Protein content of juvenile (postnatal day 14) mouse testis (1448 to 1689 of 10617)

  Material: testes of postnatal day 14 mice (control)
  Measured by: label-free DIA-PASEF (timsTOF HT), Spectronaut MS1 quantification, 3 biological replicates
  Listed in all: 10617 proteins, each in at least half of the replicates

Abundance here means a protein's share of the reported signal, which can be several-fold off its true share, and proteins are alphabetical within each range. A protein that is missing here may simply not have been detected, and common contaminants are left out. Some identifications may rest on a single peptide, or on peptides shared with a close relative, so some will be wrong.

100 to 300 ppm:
symbol	protein name
Aamp	Angio-associated migratory protein
Abracl	Costars family protein ABRACL
Acads	Short-chain specific acyl-CoA dehydrogenase, mitochondrial
Acin1	Apoptotic chromatin condensation inducer in the nucleus
Acss1	Acetyl-coenzyme A synthetase 2-like, mitochondrial
Actn1	Alpha-actinin-1
Actr1b	Beta-centractin
Actr6	Actin-related protein 6
Adsl	Adenylosuccinate lyase
Aen	Apoptosis-enhancing nuclease
Afg3l2	Mitochondrial inner membrane m-AAA protease component AFG3L2
Akap9	A-kinase anchor protein 9
Aldh1a3	Retinaldehyde dehydrogenase 3
Alyref2	Aly/REF export factor 2
Amhr2	Anti-Muellerian hormone type-2 receptor
Ankrd11	Ankyrin repeat domain-containing protein 11
Ap1g1	AP-1 complex subunit gamma-1
Ap2s1	AP-2 complex subunit sigma
Apip	Methylthioribulose-1-phosphate dehydratase
Aprt	Adenine phosphoribosyltransferase
Arhgap5	Rho GTPase-activating protein 5
Arhgdib	Rho GDP-dissociation inhibitor 2
Asf1b	Histone chaperone ASF1B
Asns	Asparagine synthetase [glutamine-hydrolyzing]
Atp2a2	Sarcoplasmic/endoplasmic reticulum calcium ATPase 2
Atp6v1b1	V-type proton ATPase subunit B, kidney isoform
Atxn2l	Ataxin-2-like protein
Bag6	Large proline-rich protein BAG6
Brf1	Transcription factor IIIB 90 kDa subunit
Brms1l	Breast cancer metastasis-suppressor 1-like protein
Bzw2	eIF5-mimic protein 1
Ccnyl1	Cyclin-Y-like protein 1
Cd34	Hematopoietic progenitor cell antigen CD34
Cdh2	Cadherin-2
Ces2c	Acylcarnitine hydrolase
Clasrp	CLK4-associating serine/arginine rich protein
Cnpy4	Protein canopy homolog 4
Cnst	Consortin
Cops5	COP9 signalosome complex subunit 5
Cotl1	Coactosin-like protein
Cpsf6	Cleavage and polyadenylation specificity factor subunit 6
Creld2	Protein disulfide isomerase Creld2
Crip2	Cysteine-rich protein 2
Crot	Peroxisomal carnitine O-octanoyltransferase
Cul3	Cullin-3
Cyp4a12b	Cytochrome P450 4A12B
Dbnl	Drebrin-like protein
Dcaf1	DDB1- and CUL4-associated factor 1
Dctn4	Dynactin subunit 4
Ddx20	Probable ATP-dependent RNA helicase DDX20
Ddx3y	ATP-dependent RNA helicase DDX3Y
Dhx30	ATP-dependent RNA helicase DHX30
Dnajc9	DnaJ homolog subfamily C member 9
Dnph1	5-hydroxymethyl-dUMP N-hydrolase
Dst	Dystonin
Dtx3	Probable E3 ubiquitin-protein ligase DTX3
Dync1h1	Cytoplasmic dynein 1 heavy chain 1
Eci2	Enoyl-CoA delta isomerase 2
Eif1a	Eukaryotic translation initiation factor 4C
Eif2s3x	Eukaryotic translation initiation factor 2 subunit 3, X-linked
Eif3d	Eukaryotic translation initiation factor 3 subunit D
Elavl2	ELAV-like protein 2
Elp4	Elongator complex protein 4
Eprs1	Bifunctional glutamate/proline--tRNA ligase
Eps15	Epidermal growth factor receptor substrate 15
Ero1a	ERO1-like protein alpha
Exoc3l1	Exocyst complex component 3-like protein
F2	Prothrombin
Fam136a	Protein FAM136A
Fermt2	Fermitin family homolog 2
Fuca2	Plasma alpha-L-fucosidase
Fyn	Tyrosine-protein kinase Fyn
Gbf1	Golgi-specific brefeldin A-resistance guanine nucleotide exchange factor 1
Gdi1	Rab GDP dissociation inhibitor alpha
Get3	ATPase GET3
Get4	Golgi to ER traffic protein 4 homolog
Gfm2	Ribosome-releasing factor 2, mitochondrial
Ggct	Gamma-glutamylcyclotransferase
Gnpnat1	Glucosamine 6-phosphate N-acetyltransferase
Gps1	COP9 signalosome complex subunit 1
Gtf2f1	General transcription factor IIF subunit 1
Hagh	Hydroxyacylglutathione hydrolase, mitochondrial
Hdac1	Histone deacetylase 1
Hdgfl2	Hepatoma-derived growth factor-related protein 2
Hells	Lymphocyte-specific helicase
Hibch	3-hydroxyisobutyryl-CoA hydrolase, mitochondrial
Hk2	Hexokinase-2
Hmgn5	High mobility group nucleosome-binding domain-containing protein 5
Hook1	Protein Hook homolog 1
Hp	Haptoglobin
Hspa14	Heat shock 70 kDa protein 14
Iars1	Isoleucine--tRNA ligase, cytoplasmic
Idh3g	Isocitrate dehydrogenase [NAD] subunit gamma 1, mitochondrial
Igbp1	Immunoglobulin-binding protein 1
Ighm	Immunoglobulin heavy constant mu
Immt	MICOS complex subunit Mic60
Isoc1	Isochorismatase domain-containing protein 1
Itih2	Inter-alpha-trypsin inhibitor heavy chain H2
Kdm6a	Lysine-specific demethylase 6A
Kpna4	Importin subunit alpha-3
Larp1	La-related protein 1
Lats1	Serine/threonine-protein kinase LATS1
Lcp1	Plastin-2
Lig1	DNA ligase
Lrch4	Leucine-rich repeat and calponin homology domain-containing protein 4
Lrrc47	Leucine-rich repeat-containing protein 47
Lsm4	U6 snRNA-associated Sm-like protein LSm4
Luc7l3	Luc7-like protein 3
Lztfl1	Leucine zipper transcription factor-like protein 1
M6pr	Cation-dependent mannose-6-phosphate receptor
Mad2l1	Mitotic spindle assembly checkpoint protein MAD2A
Mical1	[F-actin]-monooxygenase MICAL1
Mmp2	72 kDa type IV collagenase
Mrrf	Ribosome-recycling factor, mitochondrial
Msh6	DNA mismatch repair protein Msh6
Mtrex	Exosome RNA helicase MTR4
Myg1	MYG1 exonuclease
Myh7	Myosin-7
Myo5a	Unconventional myosin-Va
Naprt	Nicotinate phosphoribosyltransferase
Ncapd3	Condensin-2 complex subunit D3
Ndufs1	NADH-ubiquinone oxidoreductase 75 kDa subunit, mitochondrial
Nedd4	E3 ubiquitin-protein ligase NEDD4
Nfatc2ip	NFATC2-interacting protein
Ninl	Ninein-like protein
Nln	Neurolysin, mitochondrial
Nlrx1	NLR family member X1
Nmt1	Glycylpeptide N-tetradecanoyltransferase 1
Nop56	Nucleolar protein 56
Npc2	NPC intracellular cholesterol transporter 2
Nqo2	Ribosyldihydronicotinamide dehydrogenase [quinone]
Nubp1	Cytosolic Fe-S cluster assembly factor NUBP1
Nudt19	Acyl-coenzyme A diphosphatase NUDT19
Nup210	Nuclear pore membrane glycoprotein 210
Nup93	Nuclear pore complex protein Nup93
Padi3	Protein-arginine deiminase type-3
Pbk	Lymphokine-activated killer T-cell-originated protein kinase
Pbrm1	Protein polybromo-1
Pcbd2	4a-hydroxytetrahydrobiopterin dehydratase
Pcf11	Pre-mRNA cleavage complex 2 protein Pcf11
Pck2	Phosphoenolpyruvate carboxykinase [GTP], mitochondrial
Pdcd6	Programmed cell death protein 6
Pdpr	Pyruvate dehydrogenase phosphatase regulatory subunit, mitochondrial
Pfkp	ATP-dependent 6-phosphofructokinase, platelet type
Phf14	PHD finger protein 14
Pias2	E3 SUMO-protein ligase PIAS2
Pikfyve	1-phosphatidylinositol 3-phosphate 5-kinase
Plcb3	1-phosphatidylinositol 4,5-bisphosphate phosphodiesterase beta-3
Plekhh1	Pleckstrin homology domain-containing family H member 1
Plod2	procollagen-lysine 5-dioxygenase
Polr2b	DNA-directed RNA polymerase II subunit RPB2
Ppa2	Inorganic pyrophosphatase 2, mitochondrial
Ppox	Protoporphyrinogen oxidase
Ppp1r12c	Protein phosphatase 1 regulatory subunit 12C
Ppp1r2	Protein phosphatase inhibitor 2
Ppp2r2a	Serine/threonine-protein phosphatase 2A 55 kDa regulatory subunit B alpha isoform
Ppp3cb	Serine/threonine-protein phosphatase 2B catalytic subunit beta isoform
Ppp4r2	Serine/threonine-protein phosphatase 4 regulatory subunit 2
Ppwd1	Peptidylprolyl isomerase domain and WD repeat-containing protein 1
Prkar2b	cAMP-dependent protein kinase type II-beta regulatory subunit
Prss50	Probable threonine protease PRSS50
Psmd14	26S proteasome non-ATPase regulatory subunit 14
Psmg1	Proteasome assembly chaperone 1
Ptbp2	Polypyrimidine tract-binding protein 2
Ptgis	Prostacyclin synthase
Ptpn13	Tyrosine-protein phosphatase non-receptor type 13
Pxn	Paxillin
Pycr2	Pyrroline-5-carboxylate reductase 2
Qki	KH domain-containing RNA-binding protein QKI
Rad21l1	Double-strand-break repair protein rad21-like protein 1
Ranbp2	E3 SUMO-protein ligase RanBP2
Rb1cc1	RB1-inducible coiled-coil protein 1
Rbm39	RNA-binding protein 39
Rbm46	Probable RNA-binding protein 46
Renbp	N-acylglucosamine 2-epimerase
Rfc2	Replication factor C subunit 2
Rgl1	Ral guanine nucleotide dissociation stimulator-like 1
Rnf214	RING finger protein 214
Rpa3	Replication protein A 14 kDa subunit
Rpl29	Large ribosomal subunit protein eL29
Rpl36	Large ribosomal subunit protein eL36
Rsf1	Remodeling and spacing factor 1
Rtn4ip1	NAD(P)H oxidoreductase RTN4IP1, mitochondrial
Ryr2	Ryanodine receptor 2
Safb	Scaffold attachment factor B1
Sbno1	Protein strawberry notch homolog 1
Scyl1	N-terminal kinase-like protein
Sepsecs	O-phosphoseryl-tRNA(Sec) selenium transferase
Slc25a4	ADP/ATP translocase 1
Smap	Small acidic protein
Snx6	Sorting nexin-6
Ssbp1	Single-stranded DNA-binding protein
Stk10	Serine/threonine-protein kinase 10
Stk39	STE20/SPS1-related proline-alanine-rich protein kinase
Stom	Stomatin
Strn3	Striatin-3
Sumo3	Small ubiquitin-related modifier 3
Supt5h	Transcription elongation factor SPT5
Sycp2	Synaptonemal complex protein 2
Synrg	Synergin gamma
Taf6	Transcription initiation factor TFIID subunit 6
Tarbp2	RISC-loading complex subunit TARBP2
Tcea1	Transcription elongation factor A protein 1
Tdrd9	ATP-dependent RNA helicase TDRD9
Tex15	Testis-expressed protein 15
Tfrc	Transferrin receptor protein 1
Tigar	Fructose-2,6-bisphosphatase TIGAR
Tktl1	Transketolase-like protein 1
Tma7	Translation machinery-associated protein 7
Tmem132a	Transmembrane protein 132A
Tmf1	TATA element modulatory factor
Tmod3	Tropomodulin-3
Tmx1	Thioredoxin-related transmembrane protein 1
Tomm70	Mitochondrial import receptor subunit TOM70
Top2a	DNA topoisomerase 2-alpha
Tpm4	Tropomyosin alpha-4 chain
Trappc12	Trafficking protein particle complex subunit 12
Trnt1	CCA tRNA nucleotidyltransferase 1, mitochondrial
Ttc27	Tetratricopeptide repeat protein 27
Twf2	Twinfilin-2
Tyw1	S-adenosyl-L-methionine-dependent tRNA 4-demethylwyosine synthase TYW1
U2af1l4	Splicing factor U2AF 26 kDa subunit
Ube3a	Ubiquitin-protein ligase E3A
Ubl4a	Ubiquitin-like protein 4A
Ubtf	Nucleolar transcription factor 1
Ubxn4	UBX domain-containing protein 4
Ugp2	UTP--glucose-1-phosphate uridylyltransferase
Unc119	Protein unc-119 homolog A
Upf2	Regulator of nonsense transcripts 2
Usp47	Ubiquitin carboxyl-terminal hydrolase 47
Vbp1	Prefoldin subunit 3
Vdac1	Voltage-dependent anion-selective channel protein 1
Vps13c	Intermembrane lipid transfer protein VPS13C
Vps35	Vacuolar protein sorting-associated protein 35
Vps4b	Vacuolar protein sorting-associated protein 4B
Vwa5a	von Willebrand factor A domain-containing protein 5A
Wasl	Actin nucleation-promoting factor WASL
Wdr82	WD repeat-containing protein 82
Xpnpep3	Xaa-Pro aminopeptidase 3
Xpo5	Exportin-5
Ythdf2	YTH domain-containing family protein 2
Zzef1	Zinc finger ZZ-type and EF-hand domain-containing protein 1